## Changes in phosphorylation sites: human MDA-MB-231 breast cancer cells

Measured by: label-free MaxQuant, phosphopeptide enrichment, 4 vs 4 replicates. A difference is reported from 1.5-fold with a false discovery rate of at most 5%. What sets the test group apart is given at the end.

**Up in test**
Gene	Residue	Protein id	Description	Fold change
DGCR8	S373	Q8WYQ5	Microprocessor complex subunit DGCR8	4.4-fold
PML	S518	P29590	Protein PML	4.1-fold
LMNA	S390	P02545	Prelamin-A/C	4-fold
IRF2BPL	S659	Q9H1B7	Probable E3 ubiquitin-protein ligase IRF2BPL	3.7-fold
DDX27	S23	Q96GQ7	Probable ATP-dependent RNA helicase DDX27	3.6-fold
DDX27	S25	Q96GQ7	Probable ATP-dependent RNA helicase DDX27	3.6-fold
CDK13	S439	Q14004	Cyclin-dependent kinase 13	3.4-fold
AMOTL2	S183	Q9Y2J4	Angiomotin-like protein 2	2.4-fold
YAP1	S109	P46937	Transcriptional coactivator YAP1	2.3-fold
RAD9A	S387	Q99638	Cell cycle checkpoint control protein RAD9A	2.2-fold
MSANTD3	S98	Q96H12	Myb/SANT-like DNA-binding domain-containing protein 3	2.1-fold
PEA15	S116	Q15121	Astrocytic phosphoprotein PEA-15	2.1-fold
TPD52	S176	P55327	Tumor protein D52	2-fold
ZC3HC1	S370	Q86WB0	Nuclear-interacting partner of ALK	2-fold
CDK2	Y15	P24941	Cyclin-dependent kinase 2	2-fold
EIF2S2	S105	P20042	Eukaryotic translation initiation factor 2 subunit 2	2-fold
TOP2A	S1247	P11388	DNA topoisomerase 2-alpha	1.8-fold
HMGA1	T53	P17096	High mobility group protein HMG-I/HMG-Y	1.8-fold
ELF1	S187	P32519	ETS-related transcription factor Elf-1	1.8-fold
PRP4K	Y849	Q13523	Serine/threonine-protein kinase PRP4 homolog	1.7-fold
GATAD2A	S100	Q86YP4	Transcriptional repressor p66-alpha	1.7-fold
CEBPZ	S629	Q03701	CCAAT/enhancer-binding protein zeta	1.7-fold
SERBP1	S330	Q8NC51	SERPINE1 mRNA-binding protein 1	1.7-fold
BAZ1B	S1342	Q9UIG0	Tyrosine-protein kinase BAZ1B	1.6-fold
RANBP2	S2510	P49792	E3 SUMO-protein ligase RanBP2	1.6-fold
PWP1	S485	Q13610	Periodic tryptophan protein 1 homolog	1.6-fold
TOP2A	S1213	P11388	DNA topoisomerase 2-alpha	1.6-fold
RPL18A	S123	Q02543	60S ribosomal protein L18a	1.6-fold
PNN	S100	Q9H307	Pinin	1.6-fold

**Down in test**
Symbol	Residue	Accession	Name	Fold change
SNTB2	S393	Q13425	Beta-2-syntrophin	12-fold
PALLD	S893	Q8WX93	Palladin	9-fold
ARHGEF11	S556	O15085	Rho guanine nucleotide exchange factor 11	8-fold
NIBAN2	S646	Q96TA1	Protein Niban 2	5.8-fold
STMN1	S16	P16949	Stathmin	5.8-fold
OPTN	S526	Q96CV9	Optineurin	5.4-fold
ZC3HC1	S354	Q86WB0	Nuclear-interacting partner of ALK	5.3-fold
ARFGEF2	S218	Q9Y6D5	Brefeldin A-inhibited guanine nucleotide-exchange protein 2	5.2-fold
SCRIB	S835	A0A0G2JNZ2	Protein scribble homolog	5-fold
AHNAK	S5110	Q09666	Neuroblast differentiation-associated protein AHNAK	4.7-fold
TACC1	S276	O75410	Transforming acidic coiled-coil-containing protein 1	4.7-fold
PAK2	S141	Q13177	Serine/threonine-protein kinase PAK 2	4.4-fold
AP3D1	S685	O14617	AP-3 complex subunit delta-1	4.1-fold
IRS2	S306	Q9Y4H2	Insulin receptor substrate 2	4.1-fold
NIBAN2	S696	Q96TA1	Protein Niban 2	4-fold
IRS2	S577	Q9Y4H2	Insulin receptor substrate 2	3.9-fold
PTPN14	S594	Q15678	Tyrosine-protein phosphatase non-receptor type 14	3.8-fold
EGFR	T693	P00533	Epidermal growth factor receptor	3.8-fold
FAM114A1	S196	Q8IWE2	Protein NOXP20	3.8-fold
IRS2	S560	Q9Y4H2	Insulin receptor substrate 2	3.8-fold
TRIM28	S473	Q13263	Transcription intermediary factor 1-beta	3.6-fold
LIMA1	S225	Q9UHB6	LIM domain and actin-binding protein 1	3.5-fold
AHNAK	S135	Q09666	Neuroblast differentiation-associated protein AHNAK	3.5-fold
NIBAN2	S691	Q96TA1	Protein Niban 2	3.4-fold
CARHSP1	S41	Q9Y2V2	Calcium-regulated heat stable protein 1	3.4-fold
CAP1	S308	Q01518	Adenylyl cyclase-associated protein 1	3.3-fold
TOM1	S461	O60784	Target of Myb1 membrane trafficking protein	3.2-fold
SLC9A3R2	S20	H3BN50	Na(+)/H(+) exchange regulatory cofactor NHE-RF2	3.2-fold
PTPN14	S593	Q15678	Tyrosine-protein phosphatase non-receptor type 14	3.2-fold
NPM1	S293	P06748	Nucleophosmin	3.2-fold
ADD1	T11	P35611	Alpha-adducin	3.1-fold
AHNAK	S177	Q09666	Neuroblast differentiation-associated protein AHNAK	3.1-fold
MSH6	S63 and/or S65	P52701	DNA mismatch repair protein Msh6	3.1-fold
STK39	T354	Q9UEW8	STE20/SPS1-related proline-alanine-rich protein kinase	3-fold
STMN1	S25	P16949	Stathmin	3-fold
NIBAN2	S641	Q96TA1	Protein Niban 2	2.9-fold
BAIAP2	S325	Q9UQB8	Brain-specific angiogenesis inhibitor 1-associated protein 2	2.9-fold
RPRC1	S41	D3DPS3	MAP7 domain-containing protein 1	2.9-fold
GPN1	S314	Q9HCN4	GPN-loop GTPase 1	2.8-fold
SPTBN1	S2171	A0A087WUZ3	Spectrin beta chain, non-erythrocytic 1	2.8-fold
ZC3HAV1	S378	Q7Z2W4	Zinc finger CCCH-type antiviral protein 1	2.7-fold
ADAM9	S758	Q13443	Disintegrin and metalloproteinase domain-containing protein 9	2.7-fold
FLNC	S2598	Q14315	Filamin-C	2.7-fold
RHBDF1	S390	Q96CC6	Inactive rhomboid protein 1	2.7-fold
MAGI1	S730	Q96QZ7	Membrane-associated guanylate kinase, WW and PDZ domain-containing protein 1	2.7-fold
SCRIB	S1448	A0A0G2JNZ2	Protein scribble homolog	2.7-fold
CCDC6	S240	Q16204	Coiled-coil domain-containing protein 6	2.7-fold
TOR1AIP1	S143	Q5JTV8	Torsin-1A-interacting protein 1	2.6-fold
FAM21C	S288	E7ESD2	WASH complex subunit FAM21C	2.6-fold
AJUBA	S263	Q96IF1	LIM domain-containing protein ajuba	2.6-fold
TBC1D10A	S407	Q9BXI6	TBC1 domain family member 10A	2.6-fold
PIP4P1	S162	Q86T03	Type 1 phosphatidylinositol 4,5-bisphosphate 4-phosphatase	2.6-fold
RFTN1	S220	Q14699	Raftlin	2.5-fold
RPRC1	T97	D3DPS3	MAP7 domain-containing protein 1	2.5-fold
GTPBP1	S25	O00178	GTP-binding protein 1	2.5-fold
DNMBP	S659	Q6XZF7	Dynamin-binding protein	2.5-fold
SMAD3	T8	P84022	Mothers against decapentaplegic homolog 3	2.5-fold
ARHGAP29	S559	Q52LW3	Rho GTPase-activating protein 29	2.5-fold
DBN1	S142	Q16643	Drebrin	2.4-fold
SKP1	T131	P63208	S-phase kinase-associated protein 1	2.4-fold
FASN	T2204	P49327	Fatty acid synthase	2.4-fold
TRIM24	S1042	O15164	Transcription intermediary factor 1-alpha	2.4-fold
GPN1	T308	Q9HCN4	GPN-loop GTPase 1	2.4-fold
PALM2AKAP2	S383	Q9Y2D5	PALM2-AKAP2 fusion protein	2.4-fold
DAP	S2	P51397	Death-associated protein 1	2.3-fold
PSMA5	S16	P28066	Proteasome subunit alpha type-5	2.3-fold
DHX29	S200	Q7Z478	ATP-dependent RNA helicase DHX29	2.3-fold
TMPO	T74	P42166	Lamina-associated polypeptide 2, isoform alpha	2.3-fold
GTPBP1	S24	O00178	GTP-binding protein 1	2.2-fold
SH3BP4	S131	Q9P0V3	SH3 domain-binding protein 4	2.2-fold
MTA2	T505	O94776	Metastasis-associated protein MTA2	2.2-fold
ITGB4	S1474	P16144	Integrin beta-4	2.2-fold
RAD9A	S375	Q99638	Cell cycle checkpoint control protein RAD9A	2.2-fold
PALLD	S641	Q8WX93	Palladin	2.1-fold
OPTN	S198	Q96CV9	Optineurin	2.1-fold
POLR1G	S136	O15446	DNA-directed RNA polymerase I subunit RPA34	2.1-fold
ARHGAP29	S589	Q52LW3	Rho GTPase-activating protein 29	2.1-fold
MKRN2	S139	Q9H000	Probable E3 ubiquitin-protein ligase makorin-2	2.1-fold
PRRC2C	S1249	Q9Y520	Protein PRRC2C	2.1-fold
DCUN1D5	S9	Q9BTE7	DCN1-like protein	2.1-fold
STK10	S438	O94804	Serine/threonine-protein kinase 10	2.1-fold
FHOD1	S523	Q9Y613	FH1/FH2 domain-containing protein 1	2.1-fold
NFATC2	S759	Q13469	Nuclear factor of activated T-cells, cytoplasmic 2	2.1-fold
NFATC2	S757	Q13469	Nuclear factor of activated T-cells, cytoplasmic 2	2.1-fold
AFAP1	S265	Q8N556	Actin filament-associated protein 1	2-fold
PPP1R18	S221	Q6NYC8	Phostensin	2-fold
CDKN3	S14 and/or S15	Q16667	Cyclin-dependent kinase inhibitor 3	2-fold
ERRFI1	S251	Q9UJM3	ERBB receptor feedback inhibitor 1	2-fold
TTK	S436	P33981	Dual specificity protein kinase TTK	2-fold
AHNAK	S2397	Q09666	Neuroblast differentiation-associated protein AHNAK	2-fold
SPTBN1	S2167	A0A087WUZ3	Spectrin beta chain, non-erythrocytic 1	2-fold
PPP2R3A	S562	Q06190	Serine/threonine-protein phosphatase 2A regulatory subunit B'' subunit alpha	2-fold
PAK4	S181	O96013	Serine/threonine-protein kinase PAK 4	2-fold
CAVIN1	S300	Q6NZI2	Caveolae-associated protein 1	1.9-fold
PALM2AKAP2	S624	Q9Y2D5	PALM2-AKAP2 fusion protein	1.9-fold
PTMS	S5	P20962	Parathymosin	1.9-fold
FAM21C	S728	E7ESD2	WASH complex subunit FAM21C	1.9-fold
BAD	S75	Q92934	Bcl2-associated agonist of cell death	1.9-fold
AFAP1	S264	Q8N556	Actin filament-associated protein 1	1.9-fold
RAPH1	S610	Q70E73	Ras-associated and pleckstrin homology domains-containing protein 1	1.9-fold
RPP30	S251	P78346	Ribonuclease P protein subunit p30	1.9-fold
TUFT1	S378	Q9NNX1	Tuftelin	1.9-fold
PRRC2A	S761	P48634	Protein PRRC2A	1.8-fold
EIF4G1	S1231	Q04637	Eukaryotic translation initiation factor 4 gamma 1	1.8-fold
ACACA	S80	Q13085	Acetyl-CoA carboxylase 1	1.8-fold
TOMM34	S186	Q15785	Mitochondrial import receptor subunit TOM34	1.8-fold
DHX16	S103	O60231	Putative pre-mRNA-splicing factor ATP-dependent RNA helicase DHX16	1.8-fold
EPS15L1	S229	Q9UBC2	Epidermal growth factor receptor substrate 15-like 1	1.7-fold
AKAP13	S1565	Q12802	A-kinase anchor protein 13	1.7-fold
PRRC2A	S1219	P48634	Protein PRRC2A	1.7-fold
SH3PXD2A	S1056	Q5TCZ1	SH3 and PX domain-containing protein 2A	1.7-fold
USP1	S313	O94782	Ubiquitin carboxyl-terminal hydrolase 1	1.7-fold
PXN	S85	P49023	Paxillin	1.6-fold
RAVER1	T463	Q8IY67	Ribonucleoprotein PTB-binding 1	1.6-fold
MYCBP2	S3505	O75592	E3 ubiquitin-protein ligase MYCBP2	1.6-fold
AHNAK	T490	Q09666	Neuroblast differentiation-associated protein AHNAK	1.5-fold
LMO7	S1493	Q8WWI1	LIM domain only protein 7	1.5-fold

What differed: 500 nM HSND80 (4 h) vs DMSO. MDA-MB-231 triple-negative breast cancer cells were treated with 500 nM HSND80 or DMSO for 4 hours. Phosphopeptides were then enriched and quantified by label-free mass spectrometry. HSND80 is a ponatinib-derived inhibitor of MNK1/2, which phosphorylate eIF4E, and of p70S6K, which acts downstream of mTOR on S6 and other substrates.

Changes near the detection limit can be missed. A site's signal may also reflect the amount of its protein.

More sites fall than rise, and the decreases include three sites each on NIBAN2 and IRS2, two each on AHNAK and PTPN14, and EGFR T693. Because ponatinib-like compounds hit many kinases, some changes may reflect off-target inhibition. Site levels are not corrected for protein abundance.